## OPG190 Protein OPG190, Vaccinia virus

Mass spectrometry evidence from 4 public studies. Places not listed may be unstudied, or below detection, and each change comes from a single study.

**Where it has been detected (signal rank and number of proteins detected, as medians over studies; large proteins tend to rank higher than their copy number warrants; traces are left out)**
HFFF-TERT fibroblasts (Homo sapiens with Vaccinia virus)  rank 900 of 7200 (1 study)
THP-1 macrophages (Homo sapiens with Vaccinia virus)  rank 4200 of 7200 (1 study)

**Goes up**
human HFFF-TERT fibroblasts | vaccinia virus 6 h vs 18 h mock | 3-fold (n=3)
human HFFF-TERT fibroblasts | vaccinia virus 8 h vs 18 h mock | 8.5-fold (n=3)
human HFFF-TERT fibroblasts | vaccinia virus 12 h vs 18 h mock | 21-fold (n=3)
human HFFF-TERT fibroblasts | vaccinia virus 18 h vs 18 h mock | 34-fold (n=3); this study has 2 more such comparisons
human HFFF-TERT fibroblasts, cell-surface glycoprotein enrichment | vaccinia virus infection (18 h) vs mock | 20-fold (n=2)
human HFFF-TERT telomerase-immortalised foreskin fibroblasts | MVA infection (4 h) vs mock-infected | 5-fold (n=2)
human HFFF-TERT telomerase-immortalised foreskin fibroblasts | MVA infection (8 h) vs mock-infected | 19-fold (n=2)
human HFFF-TERT telomerase-immortalised foreskin fibroblasts | MVA infection (12 h) vs mock-infected | 29-fold (n=2)
human HFFF-TERT telomerase-immortalised foreskin fibroblasts | MVA infection (18 h) vs mock-infected | 27-fold (n=2)
human HFFF-TERT telomerase-immortalised foreskin fibroblasts | MVA infection with cytosine arabinoside (18 h) vs mock-infected | 4-fold (n=2)
human PANC-1 pancreatic carcinoma cells | vvDD-IL15 vaccinia virus infection vs mock | 6.7-fold (n=4)
human PANC-1 pancreatic carcinoma cells | vvDD-IL2 vaccinia virus infection vs mock | 5.8-fold (n=4)
PMA-differentiated human THP-1 macrophages | MVA infection (4 h) vs mock-infected (4 h) | 27-fold (n=2)
PMA-differentiated human THP-1 macrophages | MVA infection (12 h) vs mock-infected (12 h) | 140-fold (n=2)
PMA-differentiated human THP-1 macrophages | MVA infection with cytosine arabinoside (12 h) vs mock-infected (12 h) | 41-fold (n=2)
PMA-differentiated human THP-1 macrophages | heat-inactivated MVA (12 h) vs mock-infected (12 h) | 10-fold (n=2)

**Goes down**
human HFFF-TERT fibroblasts | MG132 (from 2 h after infection) vs no MG132, in vaccinia virus infection at 12 h | 3.9-fold (n=3)